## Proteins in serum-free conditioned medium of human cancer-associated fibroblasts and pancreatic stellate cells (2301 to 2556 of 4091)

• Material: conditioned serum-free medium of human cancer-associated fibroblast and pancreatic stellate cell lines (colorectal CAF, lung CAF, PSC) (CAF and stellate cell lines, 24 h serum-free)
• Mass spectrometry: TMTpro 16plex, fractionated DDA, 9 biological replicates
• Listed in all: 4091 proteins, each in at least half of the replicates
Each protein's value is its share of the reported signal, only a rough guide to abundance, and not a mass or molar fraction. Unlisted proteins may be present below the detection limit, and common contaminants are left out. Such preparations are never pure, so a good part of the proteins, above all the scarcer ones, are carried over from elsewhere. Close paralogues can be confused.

• Dynactin subunit 3 (DCTN3) [O75935]  61 ppm
• Ubiquitin-fold modifier-conjugating enzyme 1 (UFC1) [Q9Y3C8]  61 ppm
• Laminin subunit alpha-1 (LAMA1) [P25391]  61 ppm
• Delta(14)-sterol reductase LBR (LBR) [Q14739]  61 ppm
• Protein disulfide-isomerase A5 (PDIA5) [Q14554]  61 ppm
• Anthrax toxin receptor 1 (ANTXR1) [Q9H6X2]  61 ppm
• Thioredoxin domain-containing protein 9 (TXNDC9) [O14530]  61 ppm
• Ephrin-A1 (EFNA1) [P20827]  61 ppm
• Transcription initiation factor IIA subunit 1 (GTF2A1) [P52655]  61 ppm
• Lon protease homolog, mitochondrial (LONP1) [P36776]  61 ppm
• Mitochondrial intermembrane space import and assembly protein 40 (CHCHD4) [Q8N4Q1]  61 ppm
• Meteorin-like protein (METRNL) [Q641Q3]  61 ppm
• Heterogeneous nuclear ribonucleoprotein U (HNRNPU) [Q00839]  61 ppm
• Thioredoxin-like protein 4A (TXNL4A) [P83876]  60 ppm
• Small ubiquitin-related modifier 3 (SUMO3) [P55854]  60 ppm
• Matrix Gla protein (MGP) [P08493]  60 ppm
• Uridine 5'-monophosphate synthase (UMPS) [P11172]  60 ppm
• Nucleoporin NUP35 (NUP35) [Q8NFH5]  60 ppm
• Cleavage stimulation factor subunit 2 (CSTF2) [P33240]  60 ppm
• Glucose 1,6-bisphosphate synthase (PGM2L1) [Q6PCE3]  60 ppm
• Heat shock 70 kDa protein 14 (HSPA14) [Q0VDF9]  60 ppm
• EH domain-binding protein 1 (EHBP1) [Q8NDI1]  60 ppm
• Ubiquitin carboxyl-terminal hydrolase isozyme L5 (UCHL5) [Q9Y5K5]  60 ppm
• Leucine-rich repeat-containing protein 17 (LRRC17) [Q8N6Y2]  60 ppm
• RNA helicase aquarius (AQR) [O60306]  60 ppm
• Lysosome-associated membrane glycoprotein 2 (LAMP2) [P13473]  60 ppm
• Actin-histidine N-methyltransferase (SETD3) [Q86TU7]  60 ppm
• HEAT repeat-containing protein 3 (HEATR3) [Q7Z4Q2]  60 ppm
• (Bos taurus) similar to Complement C4-A precursor (ENSEMBL:ENSBTAP00000007350)  60 ppm
• NFU1 iron-sulfur cluster scaffold homolog, mitochondrial (NFU1) [Q9UMS0]  60 ppm
• Serine/threonine-protein phosphatase PP1-beta catalytic subunit (PPP1CB) [P62140]  60 ppm
• Mannose-1-phosphate guanylyltransferase catalytic subunit beta (GMPPB) [Q9Y5P6]  59 ppm
• NudC domain-containing protein 2 (NUDCD2) [Q8WVJ2]  59 ppm
• Protein ARK2N (ARK2N) [Q96B23]  59 ppm
• Neurofilament medium polypeptide (NEFM) [P07197]  59 ppm
• Ribonuclease 4 (RNASE4) [P34096]  59 ppm
• Ubiquitin-fold modifier 1 (UFM1) [P61960]  59 ppm
• Cytochrome c oxidase copper chaperone (COX17) [Q14061]  59 ppm
• Regulator of microtubule dynamics protein 1 (RMDN1) [Q96DB5]  59 ppm
• Bifunctional methylenetetrahydrofolate dehydrogenase/cyclohydrolase, mitochondrial (MTHFD2) [P13995]  59 ppm
• Cyclic AMP-dependent transcription factor ATF-6 beta (ATF6B) [Q99941]  59 ppm
• Protein transport protein Sec23B (SEC23B) [Q15437]  59 ppm
• Dynein axonemal assembly factor 5 (DNAAF5) [Q86Y56]  59 ppm
• Protein phosphatase 1A (PPM1A) [P35813]  59 ppm
• Dual specificity mitogen-activated protein kinase kinase 2 (MAP2K2) [P36507]  59 ppm
• L-xylulose reductase (DCXR) [Q7Z4W1]  59 ppm
• Acyl-coenzyme A thioesterase 13 (ACOT13) [Q9NPJ3]  59 ppm
• Microtubule-associated protein 1S (MAP1S) [Q66K74]  59 ppm
• Adrenodoxin, mitochondrial (FDX1) [P10109]  59 ppm
• BRISC and BRCA1-A complex member 1 (BABAM1) [Q9NWV8]  59 ppm
• DNA-directed RNA polymerase II subunit RPB7 (POLR2G) [P62487]  58 ppm
• Nucleoporin Nup37 (NUP37) [Q8NFH4]  58 ppm
• Nucleoside diphosphate kinase A (NME1) [P15531]  58 ppm
• (E3-independent) E2 ubiquitin-conjugating enzyme (UBE2O) [Q9C0C9]  58 ppm
• Regulator of nonsense transcripts 3B (UPF3B) [Q9BZI7]  58 ppm
• Choriogonadotropin subunit beta 3 (CGB3) [P0DN86]  58 ppm
• WD repeat-containing protein 82 (WDR82) [Q6UXN9]  58 ppm
• Proprotein convertase subtilisin/kexin type 6 (PCSK6) [P29122]  58 ppm
• Ribosome quality control complex subunit NEMF (NEMF) [O60524]  58 ppm
• Peptidyl-prolyl cis-trans isomerase FKBP1A (FKBP1A) [P62942]  58 ppm
• DNA-directed RNA polymerases I, II, and III subunit RPABC1 (POLR2E) [P19388]  58 ppm
• Protein S100-P (S100P) [P25815]  58 ppm
• Disintegrin and metalloproteinase domain-containing protein 15 (ADAM15) [Q13444]  58 ppm
• V-type proton ATPase subunit E 1 (ATP6V1E1) [P36543]  58 ppm
• Xaa-Arg dipeptidase (PM20D2) [Q8IYS1]  58 ppm
• Aldehyde dehydrogenase, mitochondrial (ALDH2) [P05091]  58 ppm
• Ester hydrolase C11orf54 (C11orf54) [Q9H0W9]  57 ppm
• Epiplakin (EPPK1) [P58107]  57 ppm
• Translation initiation factor eIF2B subunit gamma (EIF2B3) [Q9NR50]  57 ppm
• Signal recognition particle subunit SRP54 (SRP54) [P61011]  57 ppm
• Adhesion G protein-coupled receptor E5 (ADGRE5) [P48960]  57 ppm
• Platelet-derived growth factor subunit A (PDGFA) [P04085]  57 ppm
• Fibroblast growth factor receptor 1 (FGFR1) [P11362]  57 ppm
• Protein RRP5 homolog (PDCD11) [Q14690]  57 ppm
• Tumor necrosis factor receptor superfamily member 19 (TNFRSF19) [Q9NS68]  57 ppm
• Bifunctional UDP-N-acetylglucosamine 2-epimerase/N-acetylmannosamine kinase (GNE) [Q9Y223]  57 ppm
• Protein max (MAX) [P61244]  57 ppm
• MAP kinase-activated protein kinase 3 (MAPKAPK3) [Q16644]  57 ppm
• Semaphorin-3B (SEMA3B) [Q13214]  57 ppm
• Glycine cleavage system H protein, mitochondrial (GCSH) [P23434]  57 ppm
• Heat shock factor-binding protein 1 (HSBP1) [O75506]  57 ppm
• Chronophin (PDXP) [Q96GD0]  57 ppm
• COP9 signalosome complex subunit 8 (COPS8) [Q99627]  56 ppm
• Latexin (LXN) [Q9BS40]  56 ppm
• WD repeat-containing protein 43 (WDR43) [Q15061]  56 ppm
• Regulator of microtubule dynamics protein 3 (RMDN3) [Q96TC7]  56 ppm
• Ubiquitin-conjugating enzyme E2 Z (UBE2Z) [Q9H832]  56 ppm
• Lysine-specific demethylase 2A (KDM2A) [Q9Y2K7]  56 ppm
• Protein virilizer homolog (VIRMA) [Q69YN4]  56 ppm
• Pre-mRNA-splicing factor ATP-dependent RNA helicase PRP16 (DHX38) [Q92620]  56 ppm
• Bcl-2-like protein 13 (BCL2L13) [Q9BXK5]  56 ppm
• Platelet-derived growth factor receptor-like protein (PDGFRL) [Q15198]  56 ppm
• Nucleolar protein 16 (NOP16) [Q9Y3C1]  56 ppm
• Glucose-induced degradation protein 8 homolog (GID8) [Q9NWU2]  56 ppm
• Nuclear transcription factor Y subunit gamma (NFYC) [Q13952]  56 ppm
• Multifunctional methyltransferase subunit TRM112-like protein (TRMT112) [Q9UI30]  56 ppm
• Methylcrotonoyl-CoA carboxylase beta chain, mitochondrial (MCCC2) [Q9HCC0]  56 ppm
• Microfibrillar-associated protein 2 (MFAP2) [P55001]  56 ppm
• Serine/threonine-protein kinase VRK1 (VRK1) [Q99986]  55 ppm
• Exosome complex component MTR3 (EXOSC6) [Q5RKV6]  55 ppm
• TOX high mobility group box family member 4 (TOX4) [O94842]  55 ppm
• Pterin-4-alpha-carbinolamine dehydratase (PCBD1) [P61457]  55 ppm
• Splicing regulatory glutamine/lysine-rich protein 1 (SREK1) [Q8WXA9]  55 ppm
• Mortality factor 4-like protein 1 (MORF4L1) [Q9UBU8]  55 ppm
• Guanine nucleotide-binding protein G(I)/G(S)/G(O) subunit gamma-5 (GNG5) [P63218]  55 ppm
• Selenocysteine lyase (SCLY) [Q96I15]  55 ppm
• Ubiquilin-2 (UBQLN2) [Q9UHD9]  55 ppm
• Dynein axonemal assembly factor 10 (DNAAF10) [Q96MX6]  55 ppm
• Glutamine-dependent NAD(+) synthetase (NADSYN1) [Q6IA69]  55 ppm
• Prolyl 3-hydroxylase OGFOD1 (OGFOD1) [Q8N543]  55 ppm
• G-rich sequence factor 1 (GRSF1) [Q12849]  55 ppm
• Charged multivesicular body protein 3 (CHMP3) [Q9Y3E7]  55 ppm
• Sickle tail protein homolog (KIAA1217) [Q5T5P2]  55 ppm
• V-type proton ATPase subunit H (ATP6V1H) [Q9UI12]  55 ppm
• Zinc finger protein 830 (ZNF830) [Q96NB3]  55 ppm
• Condensin complex subunit 3 (NCAPG) [Q9BPX3]  55 ppm
• STE20/SPS1-related proline-alanine-rich protein kinase (STK39) [Q9UEW8]  55 ppm
• Protein arginine N-methyltransferase 3 (PRMT3) [O60678]  55 ppm
• Endophilin-B1 (SH3GLB1) [Q9Y371]  55 ppm
• Adaptin ear-binding coat-associated protein 2 (NECAP2) [Q9NVZ3]  55 ppm
• Coxsackievirus and adenovirus receptor (CXADR) [P78310]  55 ppm
• Quinone oxidoreductase-like protein 1 (CRYZL1) [O95825]  55 ppm
• G2/mitotic-specific cyclin-B1 (CCNB1) [P14635]  55 ppm
• Guanine nucleotide-binding protein G(i) subunit alpha-3 (GNAI3) [P08754]  55 ppm
• 1-phosphatidylinositol 4,5-bisphosphate phosphodiesterase gamma-1 (PLCG1) [P19174]  55 ppm
• Alpha-ketoglutarate dehydrogenase component 4 (KGD4) [P82909]  55 ppm
• TATA element modulatory factor (TMF1) [P82094]  55 ppm
• Serine/threonine-protein kinase TAO3 (TAOK3) [Q9H2K8]  55 ppm
• ATP-dependent zinc metalloprotease YME1L1 (YME1L1) [Q96TA2]  55 ppm
• Phosphopantothenate--cysteine ligase (PPCS) [Q9HAB8]  54 ppm
• Acetoacetyl-CoA synthetase (AACS) [Q86V21]  54 ppm
• Uncharacterized protein C1orf198 (C1orf198) [Q9H425]  54 ppm
• Periphilin-1 (PPHLN1) [Q8NEY8]  54 ppm
• Monocarboxylate transporter 1 (SLC16A1) [P53985]  54 ppm
• Noggin (NOG) [Q13253]  54 ppm
• Pre-mRNA-splicing factor SPF27 (BCAS2) [O75934]  54 ppm
• Serine/threonine-protein kinase N2 (PKN2) [Q16513]  54 ppm
• Charged multivesicular body protein 2b (CHMP2B) [Q9UQN3]  54 ppm
• Platelet-activating factor acetylhydrolase IB subunit alpha2 (PAFAH1B2) [P68402]  54 ppm
• Sorting nexin-9 (SNX9) [Q9Y5X1]  54 ppm
• Protein FAM114A2 (FAM114A2) [Q9NRY5]  54 ppm
• Transcription and mRNA export factor ENY2 (ENY2) [Q9NPA8]  54 ppm
• Enhancer of mRNA-decapping protein 4 (EDC4) [Q6P2E9]  54 ppm
• Dual E2 ubiquitin-conjugating enzyme/E3 ubiquitin-protein ligase BIRC6 (BIRC6) [Q9NR09]  54 ppm
• N-acetylgalactosamine kinase (GALK2) [Q01415]  54 ppm
• Mitochondrial import inner membrane translocase subunit Tim8 A (TIMM8A) [O60220]  54 ppm
• Cullin-4A (CUL4A) [Q13619]  54 ppm
• Probable ATP-dependent RNA helicase DDX10 (DDX10) [Q13206]  54 ppm
• Choline-phosphate cytidylyltransferase A (PCYT1A) [P49585]  54 ppm
• Tyrosine-protein phosphatase non-receptor type 23 (PTPN23) [Q9H3S7]  54 ppm
• A-kinase anchor protein 13 (AKAP13) [Q12802]  54 ppm
• Activating signal cointegrator 1 (TRIP4) [Q15650]  54 ppm
• FLYWCH family member 2 (FLYWCH2) [Q96CP2]  53 ppm
• Vesicle-associated membrane protein 8 (VAMP8) [Q9BV40]  53 ppm
• Glucosamine-6-phosphate deaminase 2 (GNPDA2) [Q8TDQ7]  53 ppm
• Tubulin-specific chaperone D (TBCD) [Q9BTW9]  53 ppm
• Prostaglandin reductase 2 (PTGR2) [Q8N8N7]  53 ppm
• Migration and invasion enhancer 1 (MIEN1) [Q9BRT3]  53 ppm
• UPF0690 protein C1orf52 (C1orf52) [Q8N6N3]  53 ppm
• Transcriptional regulator ATRX (ATRX) [P46100]  53 ppm
• Cartilage oligomeric matrix protein (COMP) [P49747]  53 ppm
• Brain-specific serine protease 4 (PRSS22) [Q9GZN4]  53 ppm
• NADH dehydrogenase [ubiquinone] iron-sulfur protein 6, mitochondrial (NDUFS6) [O75380]  53 ppm
• Anterior gradient protein 2 homolog (AGR2) [O95994]  53 ppm
• Trans-3-hydroxy-L-proline dehydratase (L3HYPDH) [Q96EM0]  53 ppm
• Ubiquitin-protein ligase E3A (UBE3A) [Q05086]  53 ppm
• Lysosome membrane protein 2 (SCARB2) [Q14108]  53 ppm
• Oxaloacetate tautomerase FAHD2A, mitochondrial (FAHD2A) [Q96GK7]  53 ppm
• Seizure 6-like protein 2 (SEZ6L2) [Q6UXD5]  53 ppm
• Delta-1-pyrroline-5-carboxylate synthase (ALDH18A1) [P54886]  53 ppm
• Acyl-protein thioesterase 1 (LYPLA1) [O75608]  53 ppm
• Plasma kallikrein (KLKB1) [P03952]  53 ppm
• CCAAT/enhancer-binding protein zeta (CEBPZ) [Q03701]  53 ppm
• Ras-related protein Rap-1b (RAP1B) [P61224]  53 ppm
• Unconventional myosin-Ie (MYO1E) [Q12965]  53 ppm
• UBX domain-containing protein 4 (UBXN4) [Q92575]  52 ppm
• Stromal membrane-associated protein 1 (SMAP1) [Q8IYB5]  52 ppm
• Helicase MOV-10 (MOV10) [Q9HCE1]  52 ppm
• Ribosome biogenesis protein BMS1 homolog (BMS1) [Q14692]  52 ppm
• Surfeit locus protein 6 (SURF6) [O75683]  52 ppm
• Thioredoxin, mitochondrial (TXN2) [Q99757]  52 ppm
• Sperm-associated antigen 7 (SPAG7) [O75391]  52 ppm
• COP9 signalosome complex subunit 7b (COPS7B) [Q9H9Q2]  52 ppm
• U6 snRNA-associated Sm-like protein LSm6 (LSM6) [P62312]  52 ppm
• 3-mercaptopyruvate sulfurtransferase (MPST) [P25325]  52 ppm
• Translation initiation factor eIF2B subunit beta (EIF2B2) [P49770]  52 ppm
• Acidic leucine-rich nuclear phosphoprotein 32 family member E (ANP32E) [Q9BTT0]  52 ppm
• Allograft inflammatory factor 1-like (AIF1L) [Q9BQI0]  52 ppm
• ATP-dependent RNA helicase DDX39A (DDX39A) [O00148]  52 ppm
• Kinesin-like protein KIF2A (KIF2A) [O00139]  52 ppm
• Transcription factor JunD (JUND) [P17535]  52 ppm
• Glutathione peroxidase 3 (GPX3) [P22352]  52 ppm
• Exosome complex component RRP43 (EXOSC8) [Q96B26]  51 ppm
• DBIRD complex subunit ZNF326 (ZNF326) [Q5BKZ1]  51 ppm
• Hydroxyacylglutathione hydrolase, mitochondrial (HAGH) [Q16775]  51 ppm
• Rac GTPase-activating protein 1 (RACGAP1) [Q9H0H5]  51 ppm
• Solute carrier family 2, facilitated glucose transporter member 1 (SLC2A1) [P11166]  51 ppm
• Biogenesis of lysosome-related organelles complex 1 subunit 2 (BLOC1S2) [Q6QNY1]  51 ppm
• Protein Dr1 (DR1) [Q01658]  51 ppm
• Liprin-alpha-1 (PPFIA1) [Q13136]  51 ppm
• Nibrin (NBN) [O60934]  51 ppm
• Fragile X messenger ribonucleoprotein 1 (FMR1) [Q06787]  51 ppm
• MOB kinase activator 1B (MOB1B) [Q7L9L4]  51 ppm
• Podocan (PODN) [Q7Z5L7]  51 ppm, detected in 6 of 9
• Protein-lysine N-trimethyltransferase SMYD5 (SMYD5) [Q6GMV2]  51 ppm
• Tubulin beta-3 chain (TUBB3) [Q13509]  51 ppm
• Hepatocyte growth factor (HGF) [P14210]  51 ppm, detected in 6 of 9
• Cordon-bleu protein-like 1 (COBLL1) [Q53SF7]  51 ppm
• WD repeat-containing protein 70 (WDR70) [Q9NW82]  50 ppm
• Intracellular hyaluronan-binding protein 4 (HABP4) [Q5JVS0]  50 ppm
• Heterogeneous nuclear ribonucleoprotein L-like (HNRNPLL) [Q8WVV9]  50 ppm
• Tubulin gamma-1 chain (TUBG1) [P23258]  50 ppm
• Sortilin (SORT1) [Q99523]  50 ppm
• C1GALT1-specific chaperone 1 (C1GALT1C1) [Q96EU7]  50 ppm
• F-box only protein 22 (FBXO22) [Q8NEZ5]  50 ppm
• (Bos taurus) similar to C4b-binding protein alpha chain (ENSEMBL:ENSBTAP00000034412)  50 ppm
• Interferon-induced 35 kDa protein (IFI35) [P80217]  50 ppm
• Integrin alpha-5 (ITGA5) [P08648]  50 ppm
• Protein DDI1 homolog 2 (DDI2) [Q5TDH0]  50 ppm
• Epsin-1 (EPN1) [Q9Y6I3]  50 ppm
• Unconventional myosin-Ib (MYO1B) [O43795]  50 ppm, detected in 6 of 9
• Coiled-coil domain-containing protein 12 (CCDC12) [Q8WUD4]  50 ppm
• Angio-associated migratory cell protein (AAMP) [Q13685]  50 ppm
• Pro-neuregulin-1, membrane-bound isoform (NRG1) [Q02297]  50 ppm
• EH domain-binding protein 1-like protein 1 (EHBP1L1) [Q8N3D4]  50 ppm
• SR-related and CTD-associated factor 8 (SCAF8) [Q9UPN6]  50 ppm
• Zinc finger protein ubi-d4 (DPF2) [Q92785]  50 ppm
• Kinesin-like protein KIF11 (KIF11) [P52732]  50 ppm
• Raftlin (RFTN1) [Q14699]  49 ppm
• Oxaloacetate tautomerase FAHD1, mitochondrial (FAHD1) [Q6P587]  49 ppm
• Cyclin-dependent kinase 12 (CDK12) [Q9NYV4]  49 ppm
• WD repeat domain phosphoinositide-interacting protein 3 (WDR45B) [Q5MNZ6]  49 ppm
• E3 ubiquitin-protein ligase RNF213 (RNF213) [Q63HN8]  49 ppm
• G protein-regulated inducer of neurite outgrowth 1 (GPRIN1) [Q7Z2K8]  49 ppm, detected in 6 of 9
• Mitogen-activated protein kinase 3 (MAPK3) [P27361]  49 ppm
• Abl interactor 1 (ABI1) [Q8IZP0]  49 ppm
• Ribosomal protein S6 kinase alpha-3 (RPS6KA3) [P51812]  49 ppm, detected in 6 of 9
• Galactocerebrosidase (GALC) [P54803]  49 ppm
• C-terminal-binding protein 2 (CTBP2) [P56545]  49 ppm
• Replication protein A 14 kDa subunit (RPA3) [P35244]  49 ppm
• Protein Hook homolog 3 (HOOK3) [Q86VS8]  49 ppm
• Tyrosine-protein kinase CSK (CSK) [P41240]  49 ppm
• Zinc finger matrin-type protein 2 (ZMAT2) [Q96NC0]  49 ppm
• Retinoic acid receptor responder protein 2 (RARRES2) [Q99969]  49 ppm
• AN1-type zinc finger protein 6 (ZFAND6) [Q6FIF0]  48 ppm
• Syntaxin-binding protein 3 (STXBP3) [O00186]  48 ppm
• YTH domain-containing family protein 2 (YTHDF2) [Q9Y5A9]  48 ppm
• Annexin A7 (ANXA7) [P20073]  48 ppm
• tRNA N6-adenosine threonylcarbamoyltransferase (OSGEP) [Q9NPF4]  48 ppm
• Geminin (GMNN) [O75496]  48 ppm
• Lymphokine-activated killer T-cell-originated protein kinase (PBK) [Q96KB5]  48 ppm
• Pre-mRNA-splicing regulator WTAP (WTAP) [Q15007]  48 ppm
• Phosphoglycerate kinase 2 (PGK2) [P07205]  48 ppm
• Elongin-A (ELOA) [Q14241]  48 ppm
• RNA-binding protein 26 (RBM26) [Q5T8P6]  48 ppm
• Copine-8 (CPNE8) [Q86YQ8]  48 ppm